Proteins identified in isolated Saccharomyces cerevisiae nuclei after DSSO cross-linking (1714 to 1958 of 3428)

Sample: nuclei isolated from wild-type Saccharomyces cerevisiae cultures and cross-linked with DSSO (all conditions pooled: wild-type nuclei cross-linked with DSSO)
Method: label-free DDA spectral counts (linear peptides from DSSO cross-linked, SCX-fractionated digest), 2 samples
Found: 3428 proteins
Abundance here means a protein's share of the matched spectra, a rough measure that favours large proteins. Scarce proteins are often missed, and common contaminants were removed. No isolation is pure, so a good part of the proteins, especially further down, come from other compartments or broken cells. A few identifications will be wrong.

Ino eighty subunit 4 (IES4) [Q08561]: 0.014%, annotated in: nucleus; Large ribosomal subunit protein bL31m (MRPL36) [P36531]: 0.014%, annotated in: mitochondrion; Protein APA1 (APA1) [P16550]: 0.014%, annotated in: cytoplasm and nucleus; MAP kinase kinase PBS2 (PBS2) [P08018]: 0.014%, annotated in: cytoplasm; Cytochrome oxidase assembly protein SHY1 (SHY1) [P53266]: 0.014%, annotated in: mitochondrion; Serine/threonine-protein kinase HAL5 (HAL5) [P38970]: 0.014%; Adenylyl cyclase-associated protein (SRV2) [P17555]: 0.014%, annotated in: cytoplasm and cytoskeleton; Epsin-1 (ENT1) [Q12518]: 0.014%, annotated in: cytoplasm and membrane; Bromodomain-containing factor 2 (BDF2) [Q07442]: 0.014%, annotated in: cytoplasm and nucleus; F-actin-capping protein subunit alpha (CAP1) [P28495]: 0.014%, annotated in: cytoplasm and cytoskeleton; Pumilio homology domain family member 4 (PUF4) [P25339]: 0.014%; CCR4-associated factor 4 (CAF4) [P36130]: 0.014%, annotated in: mitochondrion; Transcriptional regulatory protein UME6 (UME6) [P39001]: 0.014%, annotated in: nucleus; Exocyst complex component SEC5 (SEC5) [P89102]: 0.014%; Protein ATC1/LIC4 (ATC1) [Q04005]: 0.014%, annotated in: cytoplasm and nucleus; Histone deacetylase complex subunit CTI6 (CTI6) [Q08923]: 0.014%, annotated in: nucleus; FK506-binding protein 1 (FPR1) [P20081]: 0.014%, annotated in: cytoplasm and mitochondrion; Glycerophosphocholine acyltransferase 1 (GPC1) [P48236]: 0.014%, annotated in: membrane; Uncharacterized protein YDR132C (YDR132C) [Q03900]: 0.014%, annotated in: cytoplasm and nucleus; Cytochrome B pre-mRNA-processing protein 2 (CBP2) [P03874]: 0.014%, annotated in: mitochondrion; Vacuolar membrane-associated protein IML1 (IML1) [P47170]: 0.014%, annotated in: vacuole; Serine/threonine-protein kinase YPK1 (YPK1) [P12688]: 0.014%, annotated in: cytoplasm and cell membrane; Sorting assembly machinery 37 kDa subunit (SAM37) [P50110]: 0.014%, annotated in: mitochondrion; AP-2 complex subunit beta (APL1) [P27351]: 0.014%, annotated in: cell membrane and membrane; Transcription factor tau 91 kDa subunit (TFC6) [Q06339]: 0.014%, annotated in: nucleus; CTD kinase subunit gamma (CTK3) [P46963]: 0.014%, annotated in: nucleus and nucleolus; Altered inheritance of mitochondria protein 46, mitochondrial (AIM46) [P38885]: 0.014%, annotated in: mitochondrion; Heat shock protein SSA4 (SSA4) [P22202]: 0.014%, annotated in: cytoplasm; Ribonucleases P/MRP protein subunit POP1 (POP1) [P41812]: 0.014%, annotated in: cytoplasm and nucleus.
Putative uncharacterized oxidoreductase YGL039W (YGL039W) [P53183]: 0.014%; Cleavage factor two protein 2 (CFT2) [Q12102]: 0.014%, annotated in: nucleus; Ubiquitin carboxyl-terminal hydrolase 10 (UBP10) [P53874]: 0.014%, annotated in: nucleus and chromosome; Protein AFG1 (AFG1) [P32317]: 0.014%; Arrestin-related trafficking adapter 3 (ALY2) [P47029]: 0.014%, annotated in: cytoplasm; Rho-GTPase-activating protein RGD2 (RGD2) [P43556]: 0.014%; PAN2-PAN3 deadenylation complex catalytic subunit PAN2 (PAN2) [P53010]: 0.014%, annotated in: cytoplasm; Large subunit GTPase 1 (LSG1) [P53145]: 0.014%, annotated in: cytoplasm; Mitochondrial FAD-linked sulfhydryl oxidase ERV1 (ERV1) [P27882]: 0.014%, annotated in: mitochondrion; Ribose-phosphate pyrophosphokinase 5 (PRS5) [Q12265]: 0.014%, annotated in: cytoplasm; DNA repair protein RAD1 (RAD1) [P06777]: 0.013%, annotated in: nucleus; 4-aminobutyrate aminotransferase (UGA1) [P17649]: 0.013%, annotated in: cytoplasm; Vacuolar amino acid transporter 1 (AVT1) [P47082]: 0.013%, annotated in: vacuole; Ubiquitin ligase-binding protein BUL1 (BUL1) [P48524]: 0.013%, annotated in: cytoplasm; Mitochondrial tRNA-specific 2-thiouridylase 1 (SLM3) [Q12093]: 0.013%, annotated in: mitochondrion; Eukaryotic translation initiation factor 5 (TIF5) [P38431]: 0.013%; Serine/threonine-protein kinase Haspin homolog ALK1 (ALK1) [P43633]: 0.013%; Proline-rich protein LAS17 (LAS17) [Q12446]: 0.013%; Mannosyltransferase regulator 4 (MNN4) [P36044]: 0.013%, annotated in: Golgi; tRNA (guanosine(18)-2'-O)-methyltransferase (TRM3) [Q07527]: 0.013%, annotated in: cytoplasm; tRNA-splicing endonuclease subunit SEN2 (SEN2) [P16658]: 0.013%, annotated in: nucleus and endomembrane system; Suppressor of yeast profilin deletion (SYP1) [P25623]: 0.013%, annotated in: bud neck; ER-localized J domain-containing protein 5 (ERJ5) [P43613]: 0.013%, annotated in: endoplasmic reticulum; 2-acyl-1-lysophosphatidylinositol acyltransferase (CST26) [P38226]: 0.013%, annotated in: lipid droplet; Monopolin complex subunit LRS4 (LRS4) [Q04087]: 0.013%, annotated in: nucleus and nucleolus; Altered inheritance of mitochondria protein 41, mitochondrial (AIM41) [Q12032]: 0.013%, annotated in: mitochondrion; Protein PSP2 (PSP2) [P50109]: 0.013%, annotated in: cytoplasm and p-body; Mitochondrial genome maintenance protein MGM101 (MGM101) [P32787]: 0.013%, annotated in: mitochondrion; F-box protein YLR352W (YLR352W) [Q06479]: 0.013%.
Kinetochore-associated protein NSL1 (NSL1) [Q12143]: 0.013%, annotated in: nucleus and chromosome; Orotate phosphoribosyltransferase 1 (URA5) [P13298]: 0.013%; Endoplasmic reticulum transmembrane protein 1 (YET1) [P35723]: 0.013%, annotated in: endoplasmic reticulum; Protein CCC1 (CCC1) [P47818]: 0.013%, annotated in: Golgi and vacuole; [PIN+] prion protein RNQ1 (RNQ1) [P25367]: 0.013%, annotated in: cytoplasm and nucleus; E3 ubiquitin-protein ligase HEL2 (HEL2) [Q05580]: 0.013%, annotated in: cytoplasm; Mannosyl phosphorylinositol ceramide synthase regulatory protein CSG2 (CSG2) [P35206]: 0.013%, annotated in: endoplasmic reticulum; Protein SOK1 (SOK1) [P40317]: 0.013%, annotated in: nucleus; Uncharacterized ABC transporter ATP-binding protein YDR061W (YDR061W) [Q12298]: 0.013%, annotated in: mitochondrion; Protein-S-isoprenylcysteine O-methyltransferase (STE14) [P32584]: 0.013%, annotated in: endoplasmic reticulum; Polyol phosphate phosphatase PYP1 (PYP1) [P53981]: 0.013%, annotated in: cytoplasm and nucleus; SWI/SNF chromatin-remodeling complex subunit SWI1 (SWI1) [P09547]: 0.013%, annotated in: nucleus; Nucleoporin NUP49/NSP49 (NUP49) [Q02199]: 0.013%, annotated in: nucleus and nuclear pore complex; GPI ethanolamine phosphate transferase 1 (MCD4) [P36051]: 0.013%, annotated in: endoplasmic reticulum and Golgi; Chorismate mutase (ARO7) [P32178]: 0.013%, annotated in: cytoplasm; Altered inheritance of mitochondria protein 39, mitochondrial (AIM39) [Q08223]: 0.013%, annotated in: mitochondrion; FAD-linked sulfhydryl oxidase ERV2 (ERV2) [Q12284]: 0.013%, annotated in: endoplasmic reticulum; Lipid droplet-associated triacylglycerol lipase (YPR147C) [Q06522]: 0.013%, annotated in: lipid droplet and membrane; Adenosine kinase (ADO1) [P47143]: 0.013%; Glucan 1,3-beta-glucosidase I/II (EXG1) [P23776]: 0.013%, annotated in: secreted and cell wall; Epsin-5 (ENT5) [Q03769]: 0.013%, annotated in: cytoplasm and endosome membrane; Activator of stress genes 1 (ASG1) [P40467]: 0.013%, annotated in: nucleus; PAB1-binding protein 2 (PBP2) [P38151]: 0.013%, annotated in: nucleus; Inorganic phosphate transporter PHO84 (PHO84) [P25297]: 0.013%, annotated in: cell membrane and vacuole; Probable phospholipid-transporting ATPase DNF3 (DNF3) [Q12674]: 0.013%, annotated in: Golgi and endosome membrane; Exosome complex component MTR3 (MTR3) [P48240]: 0.013%, annotated in: cytoplasm and nucleus; Protein GTS1 (GTS1) [P40956]: 0.013%, annotated in: nucleus; Fatty aldehyde dehydrogenase HFD1 (HFD1) [Q04458]: 0.013%, annotated in: lipid droplet and mitochondrion; Large ribosomal subunit protein bL28m (MRPL24) [P36525]: 0.013%, annotated in: mitochondrion.
Activator of SKN7 protein 10 (ASK10) [P48361]: 0.013%, annotated in: cytoplasm; ATP phosphoribosyltransferase (HIS1) [P00498]: 0.013%, annotated in: cytoplasm; Lysine-specific permease (LYP1) [P32487]: 0.013%, annotated in: membrane; NADH kinase POS5, mitochondrial (POS5) [Q06892]: 0.013%, annotated in: mitochondrion; Folic acid synthesis protein FOL1 (FOL1) [P53848]: 0.013%, annotated in: mitochondrion; Uncharacterized protein YOR097C (YOR097C) [Q12274]: 0.013%, annotated in: membrane; Endopolyphosphatase (PPN1) [Q04119]: 0.013%, annotated in: vacuole and cytoplasm; Nucleoporin NUP116/NSP116 (NUP116) [Q02630]: 0.013%, annotated in: nucleus and nuclear pore complex; Phosphoserine aminotransferase (SER1) [P33330]: 0.013%; Mediator of RNA polymerase II transcription subunit 9 (CSE2) [P33308]: 0.013%, annotated in: nucleus; Pore membrane protein of 33 kDa (POM33) [Q12164]: 0.013%, annotated in: endoplasmic reticulum and nucleus; Protein AST1 (AST1) [P35183]: 0.013%, annotated in: cell membrane and membrane raft; Vacuolar protein-sorting-associated protein 46 (DID2) [P69771]: 0.013%, annotated in: endosome membrane and endomembrane system; Factor arrest protein 8 (FAR8) [Q05040]: 0.013%, annotated in: cytoplasm and endoplasmic reticulum; Sedoheptulose 1,7-bisphosphatase (SHB17) [P36136]: 0.013%, annotated in: cytoplasm and nucleus; Pheromone alpha factor receptor (STE2) [D6VTK4]: 0.013%, annotated in: cell membrane; Nuclear cap-binding protein subunit 2 (CBC2) [Q08920]: 0.013%, annotated in: nucleus and cytoplasm; DNA replication licensing factor MCM7 (MCM7) [P38132]: 0.013%, annotated in: cytoplasm and nucleus; Retrograde regulation protein 2 (RTG2) [P32608]: 0.013%; ATP-dependent DNA helicase PIF1 (PIF1) [P07271]: 0.013%, annotated in: nucleus and nucleolus; Zinc finger protein RME1 (RME1) [P32338]: 0.013%, annotated in: nucleus; RQC trigger complex subunit RQT4 (RQT4) [P36119]: 0.013%, annotated in: cytoplasm and cytosol; AP-1-like transcription factor YAP3 (YAP3) [P38749]: 0.013%, annotated in: cytoplasm and nucleus; Respiratory supercomplex factor 1, mitochondrial (RCF1) [Q03713]: 0.013%, annotated in: mitochondrion; Protein phosphatase 2C homolog 4 (PTC4) [P38089]: 0.013%; Probable di- and tripeptidase DUG2 (DUG2) [P38149]: 0.013%, annotated in: cytoplasm and nucleus; Uncharacterized RNA-binding protein YGR250C (YGR250C) [P53316]: 0.013%; Mitochondrial inner membrane protein OXA1 (OXA1) [P39952]: 0.013%, annotated in: mitochondrion; Ribosome biogenesis protein UTP30 (UTP30) [P36144]: 0.013%, annotated in: nucleus and nucleolus.
ATP-dependent helicase SGS1 (SGS1) [P35187]: 0.013%, annotated in: nucleus and nucleolus; Uncharacterized protein YLR287C (YLR287C) [Q05881]: 0.013%, annotated in: cytoplasm; Uncharacterized WD repeat-containing protein YNL035C (YNL035C) [P53962]: 0.013%; Elongation factor 1-beta (EFB1) [P32471]: 0.013%; Uncharacterized protein YMR124W (YMR124W) [P39523]: 0.013%; Congo red hypersensitive protein 1 (CRH1) [P53301]: 0.012%, annotated in: secreted and cell wall; Serine/threonine-protein kinase RIO1 (RIO1) [Q12196]: 0.012%, annotated in: cytoplasm; Uncharacterized protein YPL245W (YPL245W) [Q12179]: 0.012%, annotated in: cytoplasm and nucleus; Vacuole morphology and inheritance protein 14 (VAC14) [Q06708]: 0.012%, annotated in: vacuole; DNA polymerase epsilon subunit B (DPB2) [P24482]: 0.012%, annotated in: cytoplasm and nucleus; Bud site selection protein 27 (BUD27) [P43573]: 0.012%, annotated in: cytoplasm; Factor arrest protein 10 (FAR10) [Q06001]: 0.012%, annotated in: membrane; CDC48-associated ubiquitin-like/zinc finger protein 1 (CUZ1) [P53899]: 0.012%, annotated in: cytoplasm and nucleus; General transcription and DNA repair factor IIH subunit TFB6 (TFB6) [Q08816]: 0.012%, annotated in: cytoplasm and nucleus; tRNA ligase (TRL1) [P09880]: 0.012%; Phospholipid-transporting ATPase accessory subunit LEM3 (LEM3) [P42838]: 0.012%, annotated in: cell membrane; Protein SKG3 (SKG3) [Q06315]: 0.012%, annotated in: cytoplasm and bud neck; Signal peptidase complex subunit 2 (SPC2) [Q04969]: 0.012%, annotated in: endoplasmic reticulum; Putative N-terminal acetyltransferase 2 (NAT2) [P37293]: 0.012%, annotated in: cytoplasm; Transmembrane 9 superfamily member 3 (TMN3) [P40071]: 0.012%, annotated in: Golgi; 20S-pre-rRNA D-site endonuclease NOB1 (NOB1) [Q08444]: 0.012%, annotated in: cytoplasm and nucleus; S-methylmethionine permease 1 (MMP1) [Q12372]: 0.012%, annotated in: membrane and endoplasmic reticulum; Uncharacterized protein YKL063C (YKL063C) [P35725]: 0.012%; Uncharacterized SVF1-like protein YLR225C (YLR225C) [Q05948]: 0.012%, annotated in: cytoplasm; Serine/threonine-protein kinase SKY1 (SKY1) [Q03656]: 0.012%; Very long-chain fatty acid transport protein (FAT1) [P38225]: 0.012%, annotated in: lipid droplet and cell membrane; Guanine nucleotide-binding protein subunit beta 1 (GPB1) [Q08886]: 0.012%, annotated in: cytoplasm; Protein SCD6 (SCD6) [P45978]: 0.012%, annotated in: cytoplasm and p-body; Regulatory protein SIR3 (SIR3) [P06701]: 0.012%, annotated in: nucleus.
Uncharacterized GTP-binding protein YGR210C (YGR210C) [P42942]: 0.012%; L-2-aminoadipate reductase (LYS2) [P07702]: 0.012%; Small ribosomal subunit protein mS46 (RSM28) [Q03430]: 0.012%, annotated in: mitochondrion; Protein NSG2 (NSG2) [P53898]: 0.012%, annotated in: endoplasmic reticulum; Large ribosomal subunit protein uL10m (MRPL11) [P36521]: 0.012%, annotated in: mitochondrion; Cell wall protein ECM33 (ECM33) [P38248]: 0.012%, annotated in: cell membrane and secreted; PMA1 stabilization in the Golgi protein 1 (PSG1) [P36081]: 0.012%, annotated in: Golgi and cytoplasmic vesicle; Mannan polymerase I complex VAN1 subunit (VAN1) [P23642]: 0.012%, annotated in: endoplasmic reticulum and Golgi; NADPH-dependent aldehyde reductase ARI1 (ARI1) [P53111]: 0.012%, annotated in: cytoplasm and nucleus; N-terminal acetyltransferase B complex catalytic subunit NAT3 (NAT3) [Q06504]: 0.012%, annotated in: cytoplasm; Gamma-glutamyl phosphate reductase (PRO2) [P54885]: 0.012%; Tubulin-specific chaperone A (RBL2) [P48606]: 0.012%, annotated in: cytoplasm and cytoskeleton; Nucleolar protein NET1 (NET1) [P47035]: 0.012%, annotated in: nucleus and nucleolus; Probable mannosyltransferase KTR7 (KTR7) [P40504]: 0.012%, annotated in: membrane; Nicotinamidase (PNC1) [P53184]: 0.012%, annotated in: cytoplasm and nucleus; Protein BCP1 (BCP1) [Q06338]: 0.012%, annotated in: cytoplasm and nucleus; Calcium-transporting ATPase 2 (PMC1) [P38929]: 0.012%, annotated in: vacuole; ABC1 family protein MCP2 (MCP2) [Q06567]: 0.012%, annotated in: mitochondrion; V-type proton ATPase subunit a, Golgi isoform (STV1) [P37296]: 0.012%, annotated in: endosome membrane and Golgi; Fumarate reductase 1 (FRD1) [P32614]: 0.012%, annotated in: cytoplasm; RNA exonuclease NGL2 (NGL2) [Q03264]: 0.012%, annotated in: cytoplasm and nucleus; Something about silencing protein 4 (SAS4) [Q04003]: 0.012%, annotated in: nucleus; Protein MEH1 (MEH1) [Q02205]: 0.012%, annotated in: vacuole; Mitochondrial translation factor 2 (MTF2) [P10849]: 0.012%, annotated in: mitochondrion; Histone acetyltransferase SAS3 (SAS3) [P34218]: 0.012%, annotated in: nucleus; Small ribosomal subunit protein uS14m (MRP2) [P10663]: 0.012%, annotated in: mitochondrion; Metacaspase-1 (MCA1) [Q08601]: 0.012%, annotated in: cytoplasm and nucleus; Uncharacterized protein YNR040W (YNR040W) [P53736]: 0.012%; Glutathione S-transferase 1 (GTT1) [P40582]: 0.012%, annotated in: endoplasmic reticulum.
Transcription factor-like protein EUC1 (EUC1) [Q04461]: 0.012%, annotated in: chromosome; Large ribosomal subunit protein mL61 (MRP49) [P32388]: 0.012%, annotated in: mitochondrion; Uncharacterized protein YML020W (YML020W) [Q03722]: 0.012%; Iron-sulfur cluster biogenesis chaperone, mitochondrial (SSQ1) [Q05931]: 0.012%, annotated in: mitochondrion; NAP1-binding protein (NBP1) [P52919]: 0.012%; Ribosome quality control complex subunit 2 (RQC2) [Q12532]: 0.012%, annotated in: cytoplasm; COMPASS component SWD2 (SWD2) [P36104]: 0.012%, annotated in: nucleus and chromosome; RQC trigger complex subunit CUE3 (CUE3) [P53137]: 0.012%, annotated in: cytoplasm; MICOS complex subunit MIC12 (MIC12) [P38341]: 0.012%, annotated in: mitochondrion; Uncharacterized protein YLR179C (YLR179C) [Q06252]: 0.012%; Ribonucleases P/MRP protein subunit POP6 (POP6) [P53218]: 0.012%, annotated in: nucleus; Serine/threonine-protein phosphatase 2A 56 kDa regulatory subunit delta isoform (RTS1) [P38903]: 0.012%, annotated in: cytoplasm and nucleus; Exocyst complex component SEC15 (SEC15) [P22224]: 0.012%, annotated in: cytoplasm and cell membrane; Serine/threonine-protein phosphatase PP-Z1 (PPZ1) [P26570]: 0.012%; UPF0744 protein YSC83 (YSC83) [P32792]: 0.012%, annotated in: mitochondrion; Uncharacterized mitochondrial membrane protein FMP10 (FMP10) [P40098]: 0.012%, annotated in: mitochondrion; Carrier protein YMC2, mitochondrial (YMC2) [P38087]: 0.012%, annotated in: mitochondrion; Transposon Ty2-OR1 Gag polyprotein (TY2A-OR1) [Q12439]: 0.012%, annotated in: cytoplasm; Dehydrodolichyl diphosphate synthase complex subunit NUS1 (NUS1) [Q12063]: 0.012%, annotated in: endoplasmic reticulum and lipid droplet; Negative regulator of sporulation MDS3 (MDS3) [P53094]: 0.012%, annotated in: cytoplasm; Ribosome biogenesis protein 15 (NOP15) [P53927]: 0.012%, annotated in: cytoplasm and nucleus; Spindle pole body component SPC97 (SPC97) [P38863]: 0.012%, annotated in: nucleus and cytoplasm; Protein MSN5 (MSN5) [P52918]: 0.012%; Inositol hexakisphosphate kinase 1 (KCS1) [Q12494]: 0.012%, annotated in: cytoplasm; Polyphosphatidylinositol phosphatase INP52 (INP52) [P50942]: 0.012%, annotated in: cytoplasm and cytoskeleton; Dihydroorotase (URA4) [P20051]: 0.012%; Protein SRL2 (SRL2) [Q12020]: 0.012%, annotated in: cytoplasm and nucleus; Probable proline--tRNA ligase, mitochondrial (AIM10) [P39965]: 0.012%, annotated in: mitochondrion; DNA primase large subunit (PRI2) [P20457]: 0.012%.
Mitochondrial ATPase complex subunit ATP10 (ATP10) [P18496]: 0.012%, annotated in: mitochondrion; Late endosome and vacuole interface protein 11 (ENV11) [P53246]: 0.012%, annotated in: nucleus; Uncharacterized protein YFR018C (YFR018C) [P43599]: 0.012%; Proteasome subunit beta type-5 (PRE2) [P30656]: 0.012%, annotated in: cytoplasm and nucleus; Uncharacterized transcriptional regulatory protein TBS1 (TBS1) [P38114]: 0.012%, annotated in: nucleus and mitochondrion; AP-1 complex subunit beta-1 (APL2) [P36000]: 0.012%, annotated in: cell membrane and membrane; Altered inheritance of mitochondria protein 24, mitochondrial (AIM24) [P47127]: 0.012%, annotated in: mitochondrion; Phosphoribosylaminoimidazole carboxylase (ADE2) [P21264]: 0.012%; Protein STB1 (STB1) [P42845]: 0.012%, annotated in: cytoplasm and nucleus; 26S proteasome regulatory subunit RPN5 (RPN5) [Q12250]: 0.012%; Transgelin (SCP1) [Q08873]: 0.012%, annotated in: cytoplasm and cytoskeleton; Large ribosomal subunit protein bL21m (MRPL49) [P40858]: 0.012%, annotated in: mitochondrion; Protein STE5 (STE5) [P32917]: 0.012%, annotated in: cytoplasm; Phosphoglucomutase 1 (PGM1) [P33401]: 0.012%, annotated in: cytoplasm; Calcium-channel protein CCH1 (CCH1) [P50077]: 0.012%, annotated in: cell membrane; Histone H2A.Z (HTZ1) [Q12692]: 0.012%, annotated in: nucleus and chromosome; Ribosome assembly protein 3 (RSA3) [Q05942]: 0.012%, annotated in: nucleus and nucleolus; Proteasome subunit beta type-7 (PRE4) [P30657]: 0.012%, annotated in: cytoplasm and nucleus; Probable trehalase (NTH2) [P35172]: 0.012%; Ribonucleases P/MRP protein subunit POP8 (POP8) [P38208]: 0.012%, annotated in: nucleus; AP-2 complex subunit alpha (APL3) [P38065]: 0.012%, annotated in: cell membrane and membrane; AP-1-like transcription factor YAP1 (YAP1) [P19880]: 0.012%, annotated in: nucleus and cytoplasm; Cyclin-dependent protein kinase PHO85 (PHO85) [P17157]: 0.012%, annotated in: cytoplasm and nucleus; Double-strand break repair protein MRE11 (MRE11) [P32829]: 0.012%, annotated in: nucleus and chromosome; BolA-like protein 1 (BOL1) [Q3E793]: 0.012%, annotated in: mitochondrion; Peroxisomal membrane protein PMP27 (PEX11) [Q12462]: 0.012%, annotated in: peroxisome; Nucleoside transporter FUN26 (FUN26) [P31381]: 0.012%, annotated in: membrane; Calcineurin subunit B (CNB1) [P25296]: 0.011%; Translation initiation factor eIF2B subunit gamma (GCD1) [P09032]: 0.011%, annotated in: cytoplasm and cytosol.
Probable 1,3-beta-glucanosyltransferase GAS3 (GAS3) [Q03655]: 0.011%, annotated in: secreted and cell wall; Nitrosoguanidine resistance protein SNG1 (SNG1) [P46950]: 0.011%, annotated in: membrane; 6-phosphogluconolactonase-like protein 2 (SOL2) [P37262]: 0.011%, annotated in: cytoplasm; Seventh homolog of septin 1 (SHS1) [Q07657]: 0.011%, annotated in: membrane and bud neck; Cell division control protein 25 (CDC25) [P04821]: 0.011%, annotated in: membrane; ATPase expression protein 2, mitochondrial (AEP2) [P22136]: 0.011%, annotated in: mitochondrion; Protein phosphatase PP2A regulatory subunit B (CDC55) [Q00362]: 0.011%; Dynein light chain 1, cytoplasmic (DYN2) [Q02647]: 0.011%, annotated in: cytoplasm and cytoskeleton; Small ribosomal subunit protein uS11m (MRPS18) [P42847]: 0.011%, annotated in: mitochondrion; GTP-binding protein RHO2 (RHO2) [P06781]: 0.011%, annotated in: cell membrane; Origin recognition complex subunit 3 (ORC3) [P54790]: 0.011%, annotated in: nucleus; DNA-directed RNA polymerase II subunit RPB9 (RPB9) [P27999]: 0.011%, annotated in: nucleus and nucleolus; Phospho-2-dehydro-3-deoxyheptonate aldolase, tyrosine-inhibited (ARO4) [P32449]: 0.011%.